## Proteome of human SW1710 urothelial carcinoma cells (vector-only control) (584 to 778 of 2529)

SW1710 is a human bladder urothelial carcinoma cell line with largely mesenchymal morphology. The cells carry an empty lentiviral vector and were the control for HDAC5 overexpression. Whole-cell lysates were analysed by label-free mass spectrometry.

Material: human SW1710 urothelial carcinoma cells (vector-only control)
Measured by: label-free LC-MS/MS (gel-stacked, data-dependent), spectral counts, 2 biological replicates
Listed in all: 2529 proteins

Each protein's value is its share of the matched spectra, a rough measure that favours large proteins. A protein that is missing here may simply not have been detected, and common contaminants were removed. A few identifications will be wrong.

| gene name | protein | amount (%) |
| --- | --- | --- |
| PWP2 | Periodic tryptophan protein 2 homolog | 0.043 |
| RPA1 | Replication protein A 70 kDa DNA-binding subunit | 0.043 |
| SRP72 | Signal recognition particle subunit SRP72 | 0.043 |
| LMAN1 | Protein ERGIC-53 | 0.043 |
| PSME2 | Proteasome activator complex subunit 2 | 0.043 |
| PSMC6 | 26S proteasome regulatory subunit 10B | 0.043 |
| LTA4H | Leukotriene A-4 hydrolase | 0.043 |
| EIF3D | Eukaryotic translation initiation factor 3 subunit D | 0.043 |
| QPRT | Nicotinate-nucleotide pyrophosphorylase [carboxylating] | 0.043 |
| RAB21 | Ras-related protein Rab-21 | 0.043 |
| PCNA | Proliferating cell nuclear antigen | 0.043 |
| CALU | Calumenin | 0.043 |
| AIMP2 | Aminoacyl tRNA synthase complex-interacting multifunctional protein 2 | 0.043 |
| PSMD6 | 26S proteasome non-ATPase regulatory subunit 6 | 0.043 |
| RAD23B | UV excision repair protein RAD23 homolog B | 0.043 |
| FBL | rRNA 2'-O-methyltransferase fibrillarin | 0.043 |
| API5 | Apoptosis inhibitor 5 | 0.043 |
| C3 | Complement C3 | 0.043 |
| ACIN1 | Apoptotic chromatin condensation inducer in the nucleus | 0.043 |
| WDR11 | WD repeat-containing protein 11 | 0.043 |
| LONP1 | Lon protease homolog, mitochondrial | 0.043 |
| MAT2A | S-adenosylmethionine synthase isoform type-2 | 0.043 |
| PMPCB | Mitochondrial-processing peptidase subunit beta | 0.043 |
| FRYL | Protein furry homolog-like | 0.043 |
| MYBBP1A | Myb-binding protein 1A | 0.043 |
| PRPS1 | Ribose-phosphate pyrophosphokinase 1 | 0.043 |
| PFAS | Phosphoribosylformylglycinamidine synthase | 0.043 |
| XPO7 | Exportin-7 | 0.043 |
| MRPL44 | Large ribosomal subunit protein mL44 | 0.043 |
| GNAS | Guanine nucleotide-binding protein G(s) subunit alpha isoforms short | 0.043 |
| MTHFD1L | Monofunctional C1-tetrahydrofolate synthase, mitochondrial | 0.043 |
| PCBP2 | Poly(rC)-binding protein 2 | 0.043 |
| ELP1 | Elongator complex protein 1 | 0.043 |
| NUP133 | Nuclear pore complex protein Nup133 | 0.043 |
| NIPSNAP1 | Protein NipSnap homolog 1 | 0.043 |
| CUL4B | Cullin-4B | 0.043 |
| NONO | Non-POU domain-containing octamer-binding protein | 0.043 |
| ATP2B1 | Plasma membrane calcium-transporting ATPase 1 | 0.043 |
| ARF1 | ADP-ribosylation factor 1 | 0.043 |
| NOP56 | Nucleolar protein 56 | 0.043 |
| DLAT | Dihydrolipoyllysine-residue acetyltransferase component of pyruvate dehydrogenase complex, mitochondrial | 0.043 |
| GSPT1 | Eukaryotic peptide chain release factor GTP-binding subunit ERF3A | 0.04 |
| PGM1 | Phosphoglucomutase-1 | 0.04 |
| RAD50 | DNA repair protein RAD50 | 0.04 |
| RANGAP1 | Ran GTPase-activating protein 1 | 0.04 |
| POLD1 | DNA polymerase delta catalytic subunit | 0.04 |
| WDR36 | WD repeat-containing protein 36 | 0.04 |
| CPNE3 | Copine-3 | 0.04 |
| TMEM43 | Transmembrane protein 43 | 0.04 |
| HNRNPH3 | Heterogeneous nuclear ribonucleoprotein H3 | 0.04 |
| PSMD12 | 26S proteasome non-ATPase regulatory subunit 12 | 0.04 |
| AP1G1 | AP-1 complex subunit gamma-1 | 0.04 |
| TTLL12 | Tubulin--tyrosine ligase-like protein 12 | 0.04 |
| CCDC47 | PAT complex subunit CCDC47 | 0.04 |
| GOLGB1 | Golgin subfamily B member 1 | 0.04 |
| ALDH7A1 | Alpha-aminoadipic semialdehyde dehydrogenase | 0.04 |
| GNS | N-acetylglucosamine-6-sulfatase | 0.04 |
| RPL9 | Large ribosomal subunit protein uL6 | 0.04 |
| THOC2 | THO complex subunit 2 | 0.04 |
| OSBPL8 | Oxysterol-binding protein-related protein 8 | 0.04 |
| EDC4 | Enhancer of mRNA-decapping protein 4 | 0.04 |
| OCIAD2 | OCIA domain-containing protein 2 | 0.04 |
| PELP1 | Proline-, glutamic acid- and leucine-rich protein 1 | 0.04 |
| IGF2BP3 | Insulin-like growth factor 2 mRNA-binding protein 3 | 0.04 |
| POTEJ | POTE ankyrin domain family member J | 0.04 |
| EXOC4 | Exocyst complex component 4 | 0.04 |
| MRC2 | C-type mannose receptor 2 | 0.04 |
| FLOT2 | Flotillin-2 | 0.04 |
| EIF3I | Eukaryotic translation initiation factor 3 subunit I | 0.04 |
| NAMPT | Nicotinamide phosphoribosyltransferase | 0.04 |
| ETF1 | Eukaryotic peptide chain release factor subunit 1 | 0.04 |
| NOP58 | Nucleolar protein 58 | 0.04 |
| ITGB3 | Integrin beta-3 | 0.04 |
| MCU | Calcium uniporter protein, mitochondrial | 0.04 |
| KRT19 | Keratin, type I cytoskeletal 19 | 0.04 |
| TOMM70 | Mitochondrial import receptor subunit TOM70 | 0.04 |
| RAP1B | Ras-related protein Rap-1b | 0.04 |
| RPS10 | Small ribosomal subunit protein eS10 | 0.04 |
| AAAS | Aladin | 0.04 |
| CD2AP | CD2-associated protein | 0.04 |
| LETM1 | Mitochondrial proton/calcium exchanger protein | 0.04 |
| AK2 | Adenylate kinase 2, mitochondrial | 0.04 |
| SRRM2 | Serine/arginine repetitive matrix protein 2 | 0.04 |
| ERLIN2 | Erlin-2 | 0.04 |
| HNRNPAB | Heterogeneous nuclear ribonucleoprotein A/B | 0.04 |
| DECR1 | 2,4-dienoyl-CoA reductase [(3E)-enoyl-CoA-producing], mitochondrial | 0.04 |
| PRKAR1A | cAMP-dependent protein kinase type I-alpha regulatory subunit | 0.04 |
| RPS19 | Small ribosomal subunit protein eS19 | 0.04 |
| AIMP1 | Aminoacyl tRNA synthase complex-interacting multifunctional protein 1 | 0.04 |
| UGT1A6 | UDP-glucuronosyltransferase 1A6 | 0.04 |
| ZFR | Zinc finger RNA-binding protein | 0.04 |
| SNRPD1 | Small nuclear ribonucleoprotein Sm D1 | 0.04 |
| NSF | Vesicle-fusing ATPase | 0.04 |
| AIP | AH receptor-interacting protein | 0.04 |
| NNT | NAD(P) transhydrogenase, mitochondrial | 0.04 |
| PTPRF | Receptor-type tyrosine-protein phosphatase F | 0.037 |
| HUWE1 | E3 ubiquitin-protein ligase HUWE1 | 0.037 |
| H3C1 | Histone H3.1 | 0.037 |
| PKN2 | Serine/threonine-protein kinase N2 | 0.037 |
| AP2M1 | AP-2 complex subunit mu | 0.037 |
| CAV1 | Caveolin-1 | 0.037 |
| GNAI3 | Guanine nucleotide-binding protein G(i) subunit alpha-3 | 0.037 |
| SNRPB | Small nuclear ribonucleoprotein-associated proteins B and B' | 0.037 |
| TKFC | Triokinase/FMN cyclase | 0.037 |
| CDK5RAP3 | CDK5 regulatory subunit-associated protein 3 | 0.037 |
| RBM39 | RNA-binding protein 39 | 0.037 |
| ATP5F1C | ATP synthase F(1) complex subunit gamma, mitochondrial | 0.037 |
| USP7 | Ubiquitin carboxyl-terminal hydrolase 7 | 0.037 |
| PDHB | Pyruvate dehydrogenase E1 component subunit beta, mitochondrial | 0.037 |
| EIF3G | Eukaryotic translation initiation factor 3 subunit G | 0.037 |
| MTCH2 | Mitochondrial carrier homolog 2 | 0.037 |
| DDX21 | Nucleolar RNA helicase 2 | 0.037 |
| NUP93 | Nuclear pore complex protein Nup93 | 0.037 |
| LSS | Lanosterol synthase | 0.037 |
| TXNRD1 | Thioredoxin reductase 1, cytoplasmic | 0.037 |
| CYB5R3 | NADH-cytochrome b5 reductase 3 | 0.037 |
| ACAA1 | 3-ketoacyl-CoA thiolase, peroxisomal | 0.037 |
| ALDOC | Fructose-bisphosphate aldolase C | 0.037 |
| STOML2 | Stomatin-like protein 2, mitochondrial | 0.037 |
| AQR | RNA helicase aquarius | 0.037 |
| PSMA4 | Proteasome subunit alpha type-4 | 0.037 |
| PDZK1 | Na(+)/H(+) exchange regulatory cofactor NHE-RF3 | 0.037 |
| SMC2 | Structural maintenance of chromosomes protein 2 | 0.037 |
| PRPF6 | Pre-mRNA-processing factor 6 | 0.037 |
| PSMD7 | 26S proteasome non-ATPase regulatory subunit 7 | 0.037 |
| RPL5 | Large ribosomal subunit protein uL18 | 0.037 |
| GGT1 | Glutathione hydrolase 1 proenzyme | 0.037 |
| PYCR2 | Pyrroline-5-carboxylate reductase 2 | 0.037 |
| RPS8 | Small ribosomal subunit protein eS8 | 0.037 |
| RNH1 | Ribonuclease inhibitor | 0.037 |
| GLRX3 | Glutaredoxin-3 | 0.037 |
| SURF4 | Surfeit locus protein 4 | 0.037 |
| RBBP4 | Histone-binding protein RBBP4 | 0.037 |
| PTGES2 | Prostaglandin E synthase 2 | 0.037 |
| RPL6 | Large ribosomal subunit protein eL6 | 0.037 |
| PRPF40A | Pre-mRNA-processing factor 40 homolog A | 0.037 |
| ZC3HAV1 | Zinc finger CCCH-type antiviral protein 1 | 0.037 |
| RAB5C | Ras-related protein Rab-5C | 0.037 |
| ABCC4 | ATP-binding cassette sub-family C member 4 | 0.037 |
| PMPCA | Mitochondrial-processing peptidase subunit alpha | 0.037 |
| PDCD6IP | Programmed cell death 6-interacting protein | 0.037 |
| CRYAB | Alpha-crystallin B chain | 0.037 |
| COL18A1 | Collagen alpha-1(XVIII) chain | 0.037 |
| RBM47 | RNA-binding protein 47 | 0.037 |
| PTGFRN | Prostaglandin F2 receptor negative regulator | 0.037 |
| NCBP1 | Nuclear cap-binding protein subunit 1 | 0.037 |
| PEBP1 | Phosphatidylethanolamine-binding protein 1 | 0.037 |
| GOT1 | Aspartate aminotransferase, cytoplasmic | 0.037 |
| GALNT2 | Polypeptide N-acetylgalactosaminyltransferase 2 | 0.037 |
| BZW1 | eIF5-mimic protein 2 | 0.037 |
| USO1 | General vesicular transport factor p115 | 0.037 |
| ACTR1A | Alpha-centractin | 0.037 |
| PEPD | Xaa-Pro dipeptidase | 0.037 |
| ALDH9A1 | 4-trimethylaminobutyraldehyde dehydrogenase | 0.037 |
| HMGCL | Hydroxymethylglutaryl-CoA lyase, mitochondrial | 0.037 |
| RAB10 | Ras-related protein Rab-10 | 0.037 |
| STAT3 | Signal transducer and activator of transcription 3 | 0.037 |
| MMS19 | MMS19 nucleotide excision repair protein homolog | 0.037 |
| LRRC47 | Leucine-rich repeat-containing protein 47 | 0.037 |
| FUBP3 | Far upstream element-binding protein 3 | 0.037 |
| GSS | Glutathione synthetase | 0.037 |
| USP14 | Ubiquitin carboxyl-terminal hydrolase 14 | 0.035 |
| NCLN | BOS complex subunit NCLN | 0.035 |
| PREP | Prolyl endopeptidase | 0.035 |
| SEPTIN9 | Septin-9 | 0.035 |
| USP9X | Ubiquitin carboxyl-terminal hydrolase 9X | 0.035 |
| MAN1B1 | Endoplasmic reticulum mannosyl-oligosaccharide 1,2-alpha-mannosidase | 0.035 |
| EIF4G2 | Eukaryotic translation initiation factor 4 gamma 2 | 0.035 |
| RPS17 | Small ribosomal subunit protein eS17 | 0.035 |
| DYNC1LI2 | Cytoplasmic dynein 1 light intermediate chain 2 | 0.035 |
| UBR5 | E3 ubiquitin-protein ligase UBR5 | 0.035 |
| PICALM | Phosphatidylinositol-binding clathrin assembly protein | 0.035 |
| ST13P4 | Putative protein FAM10A4 | 0.035 |
| SMCHD1 | Structural maintenance of chromosomes flexible hinge domain-containing protein 1 | 0.035 |
| EML4 | Echinoderm microtubule-associated protein-like 4 | 0.035 |
| ATP6V0A1 | V-type proton ATPase 116 kDa subunit a 1 | 0.035 |
| KPNA4 | Importin subunit alpha-3 | 0.035 |
| NT5E | 5'-nucleotidase | 0.035 |
| G3BP1 | Ras GTPase-activating protein-binding protein 1 | 0.035 |
| ADD1 | Alpha-adducin | 0.035 |
| MRPL39 | Large ribosomal subunit protein mL39 | 0.035 |
| SSR4 | Translocon-associated protein subunit delta | 0.034 |
| FARSA | Phenylalanine--tRNA ligase alpha subunit | 0.034 |
| NPLOC4 | Nuclear protein localization protein 4 homolog | 0.034 |
| TNKS1BP1 | 182 kDa tankyrase-1-binding protein | 0.034 |
| CDC5L | Cell division cycle 5-like protein | 0.034 |
| ECI1 | Enoyl-CoA delta isomerase 1, mitochondrial | 0.034 |
| SHMT1 | Serine hydroxymethyltransferase, cytosolic | 0.034 |
| ACSL4 | Long-chain-fatty-acid--CoA ligase 4 | 0.034 |
| BSG | Basigin | 0.034 |
| MBOAT7 | Membrane-bound acylglycerophosphatidylinositol O-acyltransferase MBOAT7 | 0.034 |
| GSN | Gelsolin | 0.034 |
| PRPF4 | U4/U6 small nuclear ribonucleoprotein Prp4 | 0.034 |
| UQCRFS1 | Cytochrome b-c1 complex subunit Rieske, mitochondrial | 0.034 |
| SRC | Proto-oncogene tyrosine-protein kinase Src | 0.034 |